**BLOC1S4, Biogenesis of lysosome-related organelles complex 1 subunit 4 in Homo sapiens [Q9NUP1]**

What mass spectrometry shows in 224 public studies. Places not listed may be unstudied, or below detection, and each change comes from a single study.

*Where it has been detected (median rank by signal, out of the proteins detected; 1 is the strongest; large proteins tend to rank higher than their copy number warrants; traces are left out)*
epidermis of skin equivalent [rank 560 of 3700 (1 study)]
neutrophils [rank 1500 of 3800 (2 studies, 1200 to 1800)]
HEK293T cells (Homo sapiens with Severe acute respiratory syndrome coronavirus 2) [rank 1800 of 5200 (1 study)]
head and neck squamous cell carcinoma tumor [rank 2600 of 9200 (1 study)]
jejunal enteroids [rank 2300 of 6700 (1 study)]
jejunal mucosa [rank 2200 of 6400 (1 study)]
Ramos cells [rank 2400 of 6800 (1 study)]
colorectal cancer organoid cells [rank 1700 of 3000 (1 study)]
articular chondrocytes [rank 2800 of 7200 (1 study)]
telencephalic organoids [rank 2500 of 5900 (1 study)]
leukemic stem/progenitor cells [rank 2900 of 7800 (1 study)]
mobilized peripheral blood CD34+ cells [rank 3100 of 8300 (1 study)]
microglia [rank 3000 of 7200 (1 study)]
jejunal enterocytes [rank 2900 of 6200 (1 study)]
colorectal adenoma [rank 3000 of 6300 (2 studies, 2800 to 3100)]
coronary artery smooth muscle cells [rank 2300 of 3800 (1 study)]
monocyte-derived macrophages [rank 2900 of 5700 (4 studies, 2500 to 3900)]
kidney [rank 3100 of 6400 (1 study)]
brain microvascular endothelial cells [rank 2800 of 5300 (1 study)]
OCI-AML2 cells [rank 2600 of 4400 (1 study)]
peripheral blood mononuclear cells [rank 3200 of 6600 (1 study)]
MFM223 and MDA-MB-231 cells [rank 3300 of 6900 (1 study)]
H460 cells [rank 3300 of 6500 (1 study)]
synovial fibroblasts [rank 3100 of 6000 (1 study)]
naive T cells [rank 3000 of 5400 (1 study)]
cancer cell lines [rank 3500 of 7300 (1 study)]
IMR-90 cells [rank 3500 of 7500 (1 study)]
memory T cells [rank 3100 of 5500 (1 study)]
breast tumor [rank 3400 of 6700 (1 study)]
SaOS-2 cells [rank 3100 of 5400 (2 studies, 2200 to 4100)]
aortic endothelial cells [rank 4000 of 8600 (1 study)]
VL-17A cells [rank 3400 of 6100 (1 study)]
bone marrow mesenchymal stromal cells [rank 3300 of 5800 (1 study)]
U-87 MG cells [rank 3800 of 7900 (2 studies, 3300 to 4400)]
myotubes [rank 3000 of 4800 (1 study)]
THP-1 cells [rank 3500 of 6100 (3 studies, 2800 to 3800)]
vertebra [rank 3300 of 5700 (1 study)]
prostate cancer cells [rank 4300 of 9600 (1 study)]
MV4-11 cells [rank 4100 of 8400 (2 studies, 3400 to 4700)]
pleura [rank 3300 of 5500 (1 study)]
HL-60 cells [rank 3400 of 5600 (2 studies, 2800 to 4000)]
choroid plexus organoids [rank 3600 of 6300 (1 study)]
JeKo-1 cells [rank 3300 of 5500 (1 study)]
dermal fibroblasts [rank 3800 of 7100 (2 studies, 3400 to 4200)]
liver endothelial cells [rank 4100 of 8400 (1 study)]
OPM-2 cells [rank 4100 of 8100 (1 study)]
MAST109 cells [rank 4200 of 8700 (1 study)]
skin organoid epidermis [rank 3800 of 7100 (1 study)]
blood neutrophils [rank 3200 of 5000 (1 study)]
skull [rank 3200 of 5100 (1 study)]
lung endothelial cells [rank 4200 of 8500 (1 study)]
PC-3 cells [rank 3900 of 7500 (5 studies, 2200 to 4800)]
brain endothelial cells [rank 4200 of 8500 (1 study)]
blood outgrowth endothelial cells [rank 4200 of 8300 (1 study)]
kidney endothelial cells [rank 4200 of 8500 (1 study)]
SUM159PT cells [rank 3700 of 6400 (1 study)]
LNCaP cells [rank 4000 of 7700 (2 studies, 3900 to 4200)]
DAOY cells [rank 3800 of 7000 (1 study)]
glioblastoma [rank 4200 of 8300 (2 studies, 3800 to 4700)]
SK-N-BE(2) cells [rank 4000 of 7600 (1 study)]
cardiac endothelial cells [rank 4300 of 8400 (1 study)]
exocrine pancreas [rank 3600 of 5800 (2 studies, 3300 to 3900)]
hESC-derived organoids [rank 4000 of 7200 (1 study)]
AMO-1 cells [rank 3400 of 5300 (1 study)]
MM.1S cells [rank 4000 of 6900 (4 studies, 1100 to 5500)]
22Rv1 cells [rank 3900 of 6700 (3 studies, 2500 to 5100)]
iPSC-derived midbrain dopaminergic neurons [rank 3900 of 6800 (2 studies, 3500 to 4400)]
Mast97 cells [rank 4500 of 8700 (1 study)]
A375 cells [rank 4300 of 8100 (3 studies, 3900 to 6200)]
SW1463 cells [rank 4500 of 8600 (1 study)]
HEK293T cells [rank 4100 of 7000 (14 studies, middle half 3100 to 4800)]
breast [rank 4200 of 7300 (1 study)]
GSC456 glioblastoma stem cells [rank 4100 of 7000 (1 study)]
melanoma cells [rank 4300 of 7400 (1 study)]
MCF-7 cells [rank 4400 of 7900 (6 studies, 4100 to 5600)]
pelvis [rank 3700 of 5400 (1 study)]
pelvis bone marrow [rank 3700 of 5500 (1 study)]
ovarian tumor [rank 4500 of 8100 (2 studies)]
NCI-H2030 cells [rank 4500 of 7900 (1 study)]
K562 cells [rank 4200 of 7000 (10 studies, middle half 3400 to 4400)]
colorectal tumor [rank 5100 of 10000 (1 study)]
Jurkat cells [rank 4400 of 7500 (5 studies, 3300 to 5400)]
colon organoids [rank 4400 of 7500 (1 study)]
SW480 cells [rank 4800 of 8800 (2 studies, 4000 to 5600)]
cultured adipocytes [rank 3900 of 6000 (1 study)]
AML cells [rank 4100 of 6300 (2 studies, 3600 to 4500)]
HUVEC [rank 4800 of 8900 (2 studies, 4000 to 5700)]
KCNR cells [rank 4800 of 8700 (1 study)]
A2780 cells [rank 4500 of 7600 (2 studies, 4100 to 4800)]
HT-29 cells [rank 5000 of 9400 (2 studies, 4800 to 5300)]
HEK293 Flp-In cells [rank 4800 of 8400 (1 study)]
LNCaP AI cells [rank 4300 of 6700 (1 study)]
lymphoma cell lines [rank 5000 of 9100 (1 study)]
SK-MEL-147 cells [rank 4600 of 8000 (1 study)]
CD34+ hematopoietic stem/progenitor cells [rank 4400 of 7000 (1 study)]
liver metastasis [rank 4400 of 7000 (1 study)]
H1299 cells [rank 4500 of 7500 (2 studies, 4300 to 4800)]
intestinal organoid monolayers (Homo sapiens with microbial community) [rank 4200 of 6300 (1 study)]
endothelial colony forming cells [rank 4800 of 8300 (1 study)]
A549 cells [rank 4800 of 8100 (7 studies, 3800 to 5700)]
MEG-01 cells [rank 4600 of 7400 (1 study)]
RKO cells [rank 4600 of 7300 (2 studies, 4300 to 4900)]
GP2d cells [rank 4200 of 6200 (1 study)]
AC16 cells [rank 4300 of 6500 (2 studies, 4300 to 4400)]
NALM-6 cells [rank 4900 of 8100 (1 study)]
HAP1 cells [rank 5100 of 9000 (2 studies, 4800 to 5500)]
lung [rank 5400 of 9800 (2 studies, 5100 to 5700)]
kidney cortex [rank 4300 of 6200 (1 study)]
iPSC-derived macrophages [rank 5200 of 9100 (1 study)]
pancreas [rank 4300 of 6200 (1 study)]
HepG2 cells [rank 5000 of 8200 (6 studies, 2100 to 5200)]
lentoid bodies [rank 5200 of 8700 (1 study)]
EBC-1 cells [rank 4700 of 7100 (1 study)]
mesenchymal stem cells [rank 4800 of 7500 (1 study)]
pericytes (Homo sapiens with Severe acute respiratory syndrome coronavirus 2) [rank 4500 of 6500 (1 study)]
NCI-H929 cells [rank 5100 of 8500 (1 study)]
HEK293 cells [rank 5100 of 8500 (10 studies, middle half 4700 to 5400)]
SW620 cells [rank 4600 of 6800 (1 study)]
valve interstitial cells [rank 4900 of 7600 (1 study)]
LPS141 cells [rank 5100 of 8200 (1 study)]
embryonic stem cells [rank 5200 of 8400 (2 studies, 4500 to 5800)]
NCI-H1975 cells [rank 5000 of 7900 (1 study)]
U2OS cells [rank 5500 of 9300 (2 studies, 4900 to 6000)]
KBM-7 cells [rank 4900 of 7500 (1 study)]
LS180 cells [rank 5900 of 11000 (1 study)]
SK-MEL-2 cells [rank 5100 of 8000 (1 study)]
organotypic epidermis [rank 4600 of 6700 (1 study)]
cholangiocytes [rank 4900 of 7500 (1 study)]
DLD-1 cells [rank 5500 of 9300 (2 studies, 5300 to 5700)]
JJN-3 cells [rank 5300 of 8400 (1 study)]
MDA-MB-231 cells [rank 5500 of 9400 (3 studies, 5000 to 5600)]
LP-1 cells [rank 5200 of 8100 (1 study)]
pancreatic islets [rank 4800 of 6900 (1 study)]
prostate cancer organoids [rank 4900 of 7100 (1 study)]
medulloblastoma [rank 4900 of 7200 (1 study)]
A431 cells [rank 5200 of 8000 (2 studies, 4800 to 5600)]
pancreatic neuroendocrine neoplasm [rank 4900 of 7000 (1 study)]
LS1034 cells [rank 5200 of 7900 (1 study)]
NCI-H660 cells [rank 5700 of 9500 (1 study)]
osteoblasts [rank 4900 of 7100 (1 study)]
MD55A3 cells [rank 5100 of 7700 (1 study)]
GAMG cells [rank 5100 of 7400 (1 study)]
prefrontal cortex [rank 5500 of 8500 (1 study)]
BLM cells [rank 5200 of 7700 (1 study)]
SK-MEL-28 cells [rank 6200 of 11000 (1 study)]
HFFF-TERT fibroblasts (Homo sapiens with Human betaherpesvirus 5) [rank 5300 of 7800 (1 study)]
HT-1080 cells [rank 5600 of 8900 (1 study)]
MDA-MB-468 cells [rank 6200 of 11000 (1 study)]
SH-SY5Y cells [rank 5800 of 9400 (5 studies, 3900 to 6100)]
293T cells [rank 5300 of 7600 (1 study)]
293T cells (Homo sapiens with Severe acute respiratory syndrome coronavirus 2) [rank 5300 of 7600 (1 study)]
induced pluripotent stem cells [rank 5700 of 8800 (4 studies, 3900 to 6500)]
HMC3 cells [rank 5600 of 8200 (1 study)]
foreskin fibroblasts [rank 5900 of 9000 (1 study)]
iPSC-derived dopaminergic neurons [rank 5900 of 8800 (1 study)]
kidney tubular epithelial cells [rank 6000 of 9200 (1 study)]
iPSC-derived cardiomyocytes [rank 6600 of 11000 (1 study)]
Huh7 cells [rank 6200 of 9500 (2 studies, 4900 to 7600)]
HCT116 cells [rank 6000 of 8700 (3 studies, 4400 to 6200)]
MIA PaCa-2 cells [rank 5900 of 8600 (1 study)]
T-REx-293 cells [rank 6100 of 8900 (1 study)]
embryoid bodies [rank 6500 of 9500 (1 study)]
Merkel cell carcinoma xenograft tumor (Homo sapiens with Mus musculus) [rank 7000 of 11000 (1 study)]
1321N1 cells [rank 7200 of 11000 (1 study)]

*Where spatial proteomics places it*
nucleus (UniProt gives cytoplasm) [U2OS cells, Flp-In 293 cells, SGBS adipocytes]
cytosol, including cytoskeleton [HCC827 cells, NCI-H322 cells, U251 cells]
cytosol [NCI-H2009 cells, SGBS preadipocytes]

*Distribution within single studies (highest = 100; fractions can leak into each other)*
haematopoietic and lymphoid cancer cell lines 100, large intestine cancer cell lines 61, stomach cancer cell lines 55, kidney cancer cell lines 54, down to thyroid cancer cells 26
LCC2 cells 100, HCC1954 cells 87, HCC1187 cells 84, MCF7 cells 83, down to SK-BR-3 cells 48
SK-MEL-1 cells 100, A375 cells 54, SH-4 cells 52, G-361 cells 45, down to RPMI-7951 cells 35
COG-LL-355h cells 100, COG-LL-394h cells 100, TALL-104 cells 73, COG-LL-402h cells 65, down to 697 cells 38
Hep3B cells 100, PLC/PRF/5 cells 79, HuH-1 cells 66, HepG2 cells 63, down to Huh7 cells 36
K562 cells 100, MCF7 cells 88, NCI-H2030 cells 80, Jurkat cells 76, down to BLM cells 49
Hep3B cells 100, PLC/PRF/5 cells 79, HuH-1 cells 66, HepG2 cells 63, down to PH5CM-LTb1 cells 16

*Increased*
human 22Rv1 prostate cancer cells vs human RWPE-1 benign prostate epithelial cells | 22Rv1 prostate cancer cells vs benign RWPE-1 cells, both in MEM | 2.4× (n=3)
human A375 melanoma cells | vemurafenib (24 h) vs untreated | 1.7× (n=3)
human Calu-3 cells | SARS-CoV-2 infection (24 h) vs mock | 1.6× (n=3)
cultured human cells (FamC set) | Torin vs DMSO | 1.3× (n=4)
normal human dermal fibroblasts cultured in vitro | conversion into adipocyte-like cells vs non-converted fibroblasts | 2.4× (n=6)
human HT29 colorectal cancer cells | PHD2 and GSTP1 double knockout vs control | 1.6× (n=3)
proliferative early-passage human IMR90 lung fibroblasts | Inflachromene (5 days) vs untreated | 2.3× (n=3)
H9 human embryonic stem cells differentiating into induced neurons by NGN2 induction | day 4 vs day 0 of neuronal differentiation | 1.4× (n=2)
H9 human embryonic stem cells differentiating into induced neurons by NGN2 induction | day 6 vs day 0 of neuronal differentiation | 1.5× (n=2)
H9 human embryonic stem cells differentiating into induced neurons by NGN2 induction | day 8 vs day 0 of neuronal differentiation | 1.3× (n=2)
H9 human embryonic stem cells differentiating into induced neurons by NGN2 induction | day 10 vs day 0 of neuronal differentiation | 1.4× (n=2)
H9 human embryonic stem cells differentiating into induced neurons by NGN2 induction | day 12 vs day 0 of neuronal differentiation | 1.4× (n=2)
human iPSC-derived cells carrying doxycycline-inducible NGN2, cultured feeder-free | day 7 of neuronal induction vs undifferentiated iPSCs | 1.7× (n=3)
human induced pluripotent stem cells differentiated into keratinocytes in culture | passage 0 vs day 17 of differentiation | 1.6× (n=5)
human Ff-I01 iPSCs differentiated into hepatocyte-like cells in 2D culture | day 13 of differentiation vs day 0 iPSCs | 1.5× (n=3)
human Ff-I01 iPSCs differentiated into hepatocyte-like cells in 2D culture | day 21 of differentiation vs day 0 iPSCs | 1.8× (n=3)
liver tissue from patients with hepatocellular carcinoma | hepatocellular carcinoma tumor vs adjacent non-tumor tissue | 1.7× (n=124)
human LNCaP prostate cancer cells vs human RWPE-1 benign prostate epithelial cells | LNCaP prostate cancer cells vs benign RWPE-1 cells, both in MEM | 2.4× (n=3)
human MCF7 breast cancer cells | long-term estrogen deprivation vs parental regular medium | 1.7× (n=3)
human NCI-H1944 lung adenocarcinoma cells | IFN-γ (48 h) vs no IFN-γ, both with negative control siRNA | 1.4× (n=3)
human OCI-Ly18 diffuse large B cell lymphoma cells | DOT1L inhibitor plus EZH2 inhibitor vs DMSO | 1.6× (n=4)
pancreatic cells differentiated in vitro from human embryonic stem cell line HUES8 | day 59 duct-like organoids vs day 13 pancreatic progenitors | 1.5× (n=3)
human PC3 prostate cancer cells vs human RWPE-1 benign prostate epithelial cells | PC3 prostate cancer cells vs benign RWPE-1 cells, both in MEM | 2.5× (n=3)
in vitro differentiated human SGBS adipocytes | rosiglitazone vs DMSO (8 days) | 1.6× (n=3)
in vitro differentiated human SGBS adipocytes | 10 µM TBBPS vs DMSO (8 days) | 2× (n=4)
in vitro differentiated human SGBS adipocytes | 10 µM TCBPS vs DMSO (8 days) | 1.8× (n=4)
human SH-SY5Y neuroblastoma cells | differentiated vs undifferentiated, wild type | quantified only in Diff WT (n=3)
human SH-SY5Y neuroblastoma cells | differentiation for 10 days vs undifferentiated, wild type | 1.6× (n=3)

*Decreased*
BRAF-inhibitor-resistant human A375R melanoma cells selected with PLX4032 vs human A375 melanoma cells | BRAF-inhibitor-resistant A375R vs parental A375, both DMSO-treated | 1.5× (n=4)
primary B cells isolated from human peripheral blood and cultured | EBV infection (2 days) vs uninfected | 1.5× (n=3)
primary B cells isolated from human peripheral blood and cultured | EBV infection (4 days) vs uninfected | 2.3× (n=3)
primary B cells isolated from human peripheral blood and cultured | EBV infection (7 days) vs uninfected | 2.6× (n=3)
primary B cells isolated from human peripheral blood and cultured | EBV infection (14 days) vs uninfected | 2.5× (n=3)
primary B cells isolated from human peripheral blood and cultured | EBV infection (28 days) vs uninfected | 2.8× (n=3)
patient-derived GNS166 glioma stem cells cultured as adherent neural stem cell cultures | 5 µM FRB56 vs untreated | 1.7× (n=4)
human induced pluripotent stem cells 201B7 vs human dermal fibroblasts HDF1388 in culture | iPSC 201B7 vs parental dermal fibroblasts | 2.4× (n=3)
human LUHMES cells differentiated towards neurons in culture | day 15 of differentiation vs day 0, wild type | 2.9× (n=3)
human MCF7 breast cancer cells | tamoxifen-resistant (TAMR) vs parental, both serum-starved and unstimulated | 1.9× (n=3)
primary human myotubes differentiated in culture from skeletal muscle myoblasts in serum-free medium | IGF1 supplementation vs none, day 5 of differentiation | 3.6× (n=4)
primary human myotubes differentiated in culture from skeletal muscle myoblasts in serum-free medium | IGF1 supplementation vs none, day 7 of differentiation | 3.6× (n=4)
primary human myotubes differentiated in culture from skeletal muscle myoblasts in serum-free medium | IGF1 supplementation vs none, day 8 of differentiation | 4.3× (n=4)
primary human myotubes differentiated in culture from skeletal muscle myoblasts in serum-free medium | IGF1 supplementation vs none, day 9 of differentiation | 3.1× (n=4)
primary human myotubes differentiated in culture from skeletal muscle myoblasts in serum-free medium | IGF1 supplementation vs none, day 10 of differentiation | 2.5× (n=4)
human SH-SY5Y neuroblastoma cells | retinoic acid in 10% FBS for 6 days vs undifferentiated | 1.6× (n=3)
PMA-differentiated human THP-1 macrophages | MVA infection (12 h) vs mock-infected (12 h) | 1.4× (n=2)
PMA-differentiated human THP-1 macrophages | MVA infection with cytosine arabinoside (12 h) vs mock-infected (12 h) | 1.3× (n=2)
human UM-Chor1 chordoma cells expressing Cas9 | TBXT-inhibiting DARPin D4 vs control DARPin E3_5, both with IGFBP3 knockout | 1.6× (n=3)
human VCaP prostate cancer cells after 2 days in hormone-deprived medium | 1 nM R1881 for 14 h vs DMSO | 1.6× (n=3)
human VCaP prostate cancer cells after 2 days in hormone-deprived medium | 1 nM R1881 for 28 h vs DMSO | 1.8× (n=3)

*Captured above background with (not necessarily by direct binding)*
anti-HA immunoprecipitates from human ARPE19 cells with doxycycline-inducible CLN3-HA | CLN3-HA pull-down in complete medium vs control pull-down | quantified only in CLN3 basal (n=3)
anti-HA immunoprecipitates from human ARPE19 cells with doxycycline-inducible CLN3-HA | CLN3-HA pull-down under starvation vs control pull-down | quantified only in CLN3 starved (n=3)

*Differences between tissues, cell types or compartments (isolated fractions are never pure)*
Homo sapiens | primary adipocytes vs stromal vascular fraction | 1.9× lower (n=7)
Homo sapiens CD4+ T cells | membrane/organelle fraction vs cytosol, resting cells | 2× lower (n=3)

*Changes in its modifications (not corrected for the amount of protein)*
S186 phosphorylation (Q9NUP1): human cardiac myocytes (HCM) in culture | 10% serum (10 min) vs untreated | 1.8× higher (n=4)
S186 phosphorylation (Q9NUP1): human HaCaT cells | 10% serum (10 min) vs untreated | 7.3× higher (n=4)
S186 phosphorylation (Q9NUP1): human MIA PaCa-2 cells | 10% serum (10 min) vs untreated | 2.7× higher (n=4)
S186 phosphorylation (Q9NUP1): human ML-1 cells | 10% serum (10 min) vs untreated | 2.1× higher (n=4)
T165 phosphorylation (Q9NUP1): human D425 medulloblastoma cells | Prostetin (250 nM, 1 h) vs DMSO, both stimulated with bFGF | 1.4× lower (n=3)
T165 phosphorylation (Q9NUP1): human retinal pigment epithelial cells | USP7 inhibitor (4 h) vs untreated | 2× higher (n=2)
T165 phosphorylation (Q9NUP1): human retinal pigment epithelial cells | okadaic acid vs untreated | 3.7× higher (n=3)
T165 phosphorylation (Q9NUP1): human skin-derived mast cells cultured from skin | SCF (8 min) vs untreated | 1.9× lower (n=3)
T165 phosphorylation (Q9NUP1): human skin-derived mast cells cultured from foreskin tissue | SCF (8 min) vs untreated | 1.9× lower (n=3)
Y132 phosphorylation (Q9NUP1): human RPE1 epithelial cells | DYRK1B-SFB overexpression (doxycycline, 36 h) vs DYRK1B control line | 2.2× lower (n=2)